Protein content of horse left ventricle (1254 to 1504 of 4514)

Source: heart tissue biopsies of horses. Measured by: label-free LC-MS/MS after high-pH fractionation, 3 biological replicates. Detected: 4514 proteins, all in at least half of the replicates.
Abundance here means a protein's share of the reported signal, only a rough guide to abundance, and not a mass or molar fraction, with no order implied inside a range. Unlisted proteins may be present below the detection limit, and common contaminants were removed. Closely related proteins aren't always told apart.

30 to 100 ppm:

| Gene | Description |
| --- | --- |
| AAK1 | AP2 associated kinase 1 |
| ABCA8 | ATP-binding cassette, sub-family A (ABC1), member 8 |
| ABCE1 | ATP-binding cassette, sub-family E (OABP), member 1 |
| ABHD16A | abhydrolase domain containing 16A |
| ACADL | acyl-CoA dehydrogenase, long chain |
| ACTB | Equus caballus actin, beta (ACTB), mRNA. |
| ADCY5 | adenylate cyclase 5 |
| ADD3 | Uncharacterized protein |
| AFDN | myeloid/lymphoid or mixed-lineage leukemia (trithorax homolog, Drosophila) |
| AHSA1 | AHA1, activator of heat shock 90kDa protein ATPase homolog 1 (yeast) |
| AKAP1 | A kinase (PRKA) anchor protein 1 |
| AKR1A1 | Alcohol dehydrogenase (NADP+)-like protein |
| ALPK3 | alpha-kinase 3 |
| ARHGAP1 | Rho GTPase activating protein 1 |
| ARPC5L | actin related protein 2/3 complex, subunit 5-like |
| ASAH1 | N-acylsphingosine amidohydrolase (acid ceramidase) 1 |
| ASNA1 | arsA arsenite transporter, ATP-binding, homolog 1 (bacterial) |
| ATP6V1B2 | ATPase, H+ transporting, lysosomal 56/58kDa, V1 subunit B2 |
| ATP6V1E1 | ATPase, H+ transporting, lysosomal 31kDa, V1 subunit E1 |
| BCAP29 | B-cell receptor-associated protein 29 |
| BCS1L | BC1 (ubiquinol-cytochrome c reductase) synthesis-like |
| BPIFA2 | Equus caballus BPI fold containing family A, member 2 (BPIFA2), mRNA. |
| BPNT1 | 3(2), 5-bisphosphate nucleotidase 1 |
| BSG | Equus caballus basigin (Ok blood group) (BSG), mRNA. |
| C14orf166 | chromosome 14 open reading frame 166 |
| CAPRIN1 | cell cycle associated protein 1 |
| CAV3 | caveolin 3 |
| CLEC3B | C-type lectin domain family 3, member B |
| CLPB | ClpB caseinolytic peptidase B homolog (E. coli) |
| COA1 | cytochrome c oxidase assembly factor 1 homolog (S. cerevisiae) |
| COASY | CoA synthase |
| COL14A1 | collagen, type XIV, alpha 1 |
| COMT | Equus caballus catechol-O-methyltransferase (COMT), transcript variant MB-COMT, mRNA. |
| COMTD1 | catechol-O-methyltransferase domain containing 1 |
| COPS8 | COP9 signalosome subunit 8 |
| CORO1B | coronin, actin binding protein, 1B |
| CTNNA3 | Uncharacterized protein |
| CTSC | cathepsin C |
| CXADR | Uncharacterized protein |
| CYB5R1 | cytochrome b5 reductase 1 |
| D2HGDH | D-2-hydroxyglutarate dehydrogenase |
| DCXR | dicarbonyl/L-xylulose reductase |
| DDOST | dolichyl-diphosphooligosaccharide--protein glycosyltransferase subunit (non-catalytic) |
| DLG1 | discs, large homolog 1 (Drosophila) |
| DNAJA3 | DnaJ (Hsp40) homolog, subfamily A, member 3 |
| DNAJA4 | DnaJ (Hsp40) homolog, subfamily A, member 4 |
| DNAJB4 | DnaJ (Hsp40) homolog, subfamily B, member 4 |
| DNAJC19 | DnaJ (Hsp40) homolog, subfamily C, member 19 |
| DSG2 | desmoglein 2 |
| DST | dystonin |
| DSTN | destrin (actin depolymerizing factor) |
| DYNC1I1 | dynein, cytoplasmic 1, intermediate chain 1 |
| EDF1 | endothelial differentiation-related factor 1 |
| EHHADH | enoyl-CoA, hydratase/3-hydroxyacyl CoA dehydrogenase |
| EIF2A | eukaryotic translation initiation factor 2A, 65kDa |
| EIF2S2 | Eukaryotic translation initiation factor 2 subunit 2-like protein |
| EIF3B | eukaryotic translation initiation factor 3, subunit B |
| EIF3G | eukaryotic translation initiation factor 3, subunit G |
| EIF5 | eukaryotic translation initiation factor 5 |
| EMILIN2 | elastin microfibril interfacer 2 |
| EML1 | echinoderm microtubule associated protein like 1 |
| ENSECAG00000002541 | Uncharacterized protein |
| ENSECAG00000006792 | MACRO domain containing 1 |
| ENSECAG00000010711 | Uncharacterized protein |
| ENSECAG00000016970 | Uncharacterized protein |
| ENSECAG00000017497 | Uncharacterized protein |
| ENSECAG00000020298 | Uncharacterized protein |
| ENSECAG00000021750 | Uncharacterized protein |
| ENSECAG00000024571 | Uncharacterized protein |
| EPHX1 | epoxide hydrolase 1, microsomal (xenobiotic) |
| ERP29 | endoplasmic reticulum protein 29 |
| ETFRF1 | LYR motif-containing protein 5-like protein |
| FAM120A | family with sequence similarity 120A |
| FAM185A | family with sequence similarity 185, member A |
| FASN | fatty acid synthase |
| FBLN5 | fibulin 5 |
| FKBP4 | FK506 binding protein 4, 59kDa |
| FN1 | Fibronectin |
| FUBP1 | far upstream element (FUSE) binding protein 1 |
| FXR1 | fragile X mental retardation, autosomal homolog 1 |
| FYCO1 | FYVE and coiled-coil domain containing 1 |
| GALM | galactose mutarotase (aldose 1-epimerase) |
| GLUL | glutamate-ammonia ligase |
| GNAI2 | guanine nucleotide binding protein (G protein), alpha inhibiting activity polypeptide 2 |
| GNAO1 | guanine nucleotide binding protein (G protein), alpha activating activity polypeptide O |
| GNB2 | guanine nucleotide binding protein (G protein), beta polypeptide 2 |
| GNG7 | guanine nucleotide binding protein (G protein), gamma 7 |
| GNPDA2 | glucosamine-6-phosphate deaminase 2 |
| GOLGA4 | golgin A4 |
| GPHN | gephyrin |
| GPS1 | G protein pathway suppressor 1 |
| GPX3 | glutathione peroxidase 3 (plasma) |
| GRB2 | Uncharacterized protein |
| GSPT1 | G1 to S phase transition 1 |
| GSR | glutathione reductase |
| HARS | histidyl-tRNA synthetase |
| HEBP2 | heme binding protein 2 |
| HECTD4 | HECT domain containing E3 ubiquitin protein ligase 4 |
| HNRNPH3 | heterogeneous nuclear ribonucleoprotein H3 (2H9) |
| HOMER1 | homer homolog 1 (Drosophila) |
| HSPA6 | heat shock 70kDa protein 6 (HSP70B) |
| HTRA2 | HtrA serine peptidase 2 |
| IAH1 | isoamyl acetate-hydrolyzing esterase 1 homolog (S. cerevisiae) |
| IARS | isoleucyl-tRNA synthetase |
| ICAM3 | intercellular adhesion molecule 3 |
| IDE | insulin-degrading enzyme |
| INPP4B | inositol polyphosphate-4-phosphatase, type II, 105kDa |
| ISCA2 | iron-sulfur cluster assembly 2 |
| ITGA5 | integrin, alpha 5 (fibronectin receptor, alpha polypeptide) |
| JCHAIN | immunoglobulin J polypeptide, linker protein for immunoglobulin alpha and mu polypeptides |
| LAMTOR1 | Equus caballus ragulator complex protein LAMTOR1 (LAMTOR1), mRNA. |
| LARS | leucyl-tRNA synthetase |
| LASP1 | LIM and SH3 protein 1 |
| LHPP | phospholysine phosphohistidine inorganic pyrophosphate phosphatase |
| LMAN2 | lectin, mannose-binding 2 |
| LMNB2 | lamin B2 |
| LMO7 | LIM domain 7 |
| LRP1 | low density lipoprotein receptor-related protein 1 |
| LYRM7 | LYR motif containing 7 |
| MANF | mesencephalic astrocyte-derived neurotrophic factor |
| MAP1A | microtubule-associated protein 1A |
| MAP7D1 | MAP7 domain containing 1 |
| MAT2A | methionine adenosyltransferase II, alpha |
| MFN2 | mitofusin 2 |
| MGST3 | microsomal glutathione S-transferase 3 |
| MIEN1 | migration and invasion enhancer 1 |
| MLEC | malectin |
| MPP1 | membrane protein, palmitoylated 1, 55kDa |
| MPP7 | membrane protein, palmitoylated 7 (MAGUK p55 subfamily member 7) |
| MRPL15 | mitochondrial ribosomal protein L15 |
| MRPL9 | mitochondrial ribosomal protein L9 |
| MRPS31 | mitochondrial ribosomal protein S31 |
| MRPS5 | mitochondrial ribosomal protein S5 |
| MRPS9 | mitochondrial ribosomal protein S9 |
| MSRB2 | methionine sulfoxide reductase B2 |
| MTX1 | metaxin 1 |
| MUSTN1 | Uncharacterized protein |
| MYH9 | myosin, heavy chain 9, non-muscle |
| MYO1C | myosin IC |
| NAA15 | Uncharacterized protein |
| NACA | nascent polypeptide-associated complex alpha subunit |
| NAPG | N-ethylmaleimide-sensitive factor attachment protein, gamma |
| NDRG4 | NDRG family member 4 |
| NDUFAF7 | NADH dehydrogenase (ubiquinone) complex I, assembly factor 7 |
| NFU1 | NFU1 iron-sulfur cluster scaffold |
| NID2 | nidogen 2 (osteonidogen) |
| NONO | non-POU domain containing, octamer-binding |
| NPLOC4 | nuclear protein localization 4 homolog (S. cerevisiae) |
| NRBP1 | nuclear receptor binding protein 1 |
| NT5DC1 | 5-nucleotidase domain containing 1 |
| NUBPL | nucleotide binding protein-like |
| NUCKS1 | nuclear casein kinase and cyclin-dependent kinase substrate 1 |
| NUDT3 | nudix (nucleoside diphosphate linked moiety X)-type motif 3 |
| OGN | osteoglycin |
| OPA3 | optic atrophy 3 (autosomal recessive, with chorea and spastic paraplegia) |
| OXA1L | oxidase (cytochrome c) assembly 1-like |
| PAM16 | presequence translocase-associated motor 16 homolog (S. cerevisiae) |
| PARVA | parvin, alpha |
| PDE1C | phosphodiesterase 1C, calmodulin-dependent 70kDa |
| PDK2 | pyruvate dehydrogenase kinase, isozyme 2 |
| PFDN5 | prefoldin subunit 5 |
| PGAM5 | phosphoglycerate mutase family member 5 |
| PIK3R1 | phosphoinositide-3-kinase, regulatory subunit 1 (alpha) |
| PIN1 | peptidylprolyl cis/trans isomerase, NIMA-interacting 1 |
| PLN | phospholamban |
| POR | P450 (cytochrome) oxidoreductase |
| PPT1 | palmitoyl-protein thioesterase 1 |
| PRMT5 | protein arginine methyltransferase 5 |
| PRUNE1 | prune exopolyphosphatase |
| PSMA8 | proteasome (prosome, macropain) subunit, alpha type, 8 |
| PSMD12 | proteasome (prosome, macropain) 26S subunit, non-ATPase, 12 |
| PSMD13 | proteasome (prosome, macropain) 26S subunit, non-ATPase, 13 |
| PSMD5 | proteasome (prosome, macropain) 26S subunit, non-ATPase, 5 |
| PTER | phosphotriesterase related |
| PTRH2 | peptidyl-tRNA hydrolase 2 |
| PXN | paxillin |
| RAB14 | RAB14, member RAS oncogene family |
| RAB21 | RAB21, member RAS oncogene family |
| RAB3A | RAB3A, member RAS oncogene family |
| RAB5B | RAB5B, member RAS oncogene family |
| RALA | v-ral simian leukemia viral oncogene homolog A (ras related) |
| RBMX | RNA binding motif protein, X-linked |
| RNF123 | ring finger protein 123 |
| RNH1 | ribonuclease/angiogenin inhibitor 1 |
| RPL24 | ribosomal protein L24 |
| RPL3 | ribosomal protein L3 |
| RPL30 | ribosomal protein L30 |
| RPS23 | ribosomal protein S23 |
| RPS24 | ribosomal protein S24 |
| RPS26 | Equus caballus ribosomal protein S26 (RPS26), mRNA. |
| RRAS2 | related RAS viral (r-ras) oncogene homolog 2 |
| RUVBL1 | RuvB-like AAA ATPase 1 |
| S100A13 | S100 calcium binding protein A13 |
| SEC22B | SEC22 vesicle trafficking protein homolog B (S. cerevisiae) (gene/pseudogene) |
| SEC31A | SEC31 homolog A (S. cerevisiae) |
| SEMA3C | sema domain, immunoglobulin domain (Ig), short basic domain, secreted, (semaphorin) 3C |
| SENP8 | SUMO/sentrin specific peptidase family member 8 |
| SERPINB9 | serpin peptidase inhibitor, clade B (ovalbumin), member 9 |
| SERPING1 | serpin peptidase inhibitor, clade G (C1 inhibitor), member 1 |
| SERPINH1 | serpin peptidase inhibitor, clade H (heat shock protein 47), member 1, (collagen binding protein 1) |
| SH3GLB1 | SH3-domain GRB2-like endophilin B1 |
| SHMT2 | serine hydroxymethyltransferase 2 (mitochondrial) |
| SLC25A24 | solute carrier family 25 (mitochondrial carrier |
| SLC27A1 | solute carrier family 27 (fatty acid transporter), member 1 |
| SLK | STE20-like kinase |
| SNTB1 | syntrophin, beta 1 (dystrophin-associated protein A1, 59kDa, basic component 1) |
| SNX1 | sorting nexin 1 |
| SNX2 | sorting nexin 2 |
| SNX5 | sorting nexin 5 |
| SRI | sorcin |
| STOM | stomatin |
| STRN | striatin, calmodulin binding protein |
| STRN3 | striatin, calmodulin binding protein 3 |
| STX4 | syntaxin 4 |
| STX7 | syntaxin 7 |
| STXBP3 | syntaxin binding protein 3 |
| SUGT1 | SGT1, suppressor of G2 allele of SKP1 (S. cerevisiae) |
| SYNCRIP | synaptotagmin binding, cytoplasmic RNA interacting protein |
| SYNPO2L | synaptopodin 2-like |
| TANC1 | tetratricopeptide repeat, ankyrin repeat and coiled-coil containing 1 |
| TARS | threonyl-tRNA synthetase |
| TATDN1 | TatD DNase domain containing 1 |
| TAX1BP3 | Tax1 (human T-cell leukemia virus type I) binding protein 3 |
| TESC | tescalcin |
| THTPA | thiamine triphosphatase |
| TIMM50 | translocase of inner mitochondrial membrane 50 homolog (S. cerevisiae) |
| TIMM8B | translocase of inner mitochondrial membrane 8 homolog B (yeast) |
| TMEM109 | transmembrane protein 109 |
| TMLHE | trimethyllysine hydroxylase, epsilon |
| TMPO | thymopoietin |
| TMX2 | Thioredoxin-related transmembrane protein-like protein |
| TOMM40 | translocase of outer mitochondrial membrane 40 homolog (yeast) |
| TPMT | thiopurine S-methyltransferase |
| TPP2 | Uncharacterized protein |
| TRIAP1 | TP53-regulated inhibitor of apoptosis 1-like protein |
| TRIOBP | TRIO and F-actin binding protein |
| TRIP10 | thyroid hormone receptor interactor 10 |
| TXN2 | thioredoxin 2 |
| TXNL1 | thioredoxin-like 1 |
| UBE2M | ubiquitin-conjugating enzyme E2M |
| UPF1 | UPF1 regulator of nonsense transcripts homolog (yeast) |
| USO1 | USO1 vesicle transport factor |
| USP47 | ubiquitin specific peptidase 47 |
| USP9X | ubiquitin specific peptidase 9, X-linked |
| VBP1 | von Hippel-Lindau binding protein 1 |
| VPS13C | Uncharacterized protein |
| VPS25 | vacuolar protein sorting 25 homolog (S. cerevisiae) |
| VPS36 | vacuolar protein sorting 36 homolog (S. cerevisiae) |
| WASHC3 | coiled-coil domain containing 53 |
| ZNF598 | zinc finger protein 598 |
| ZYX | zyxin |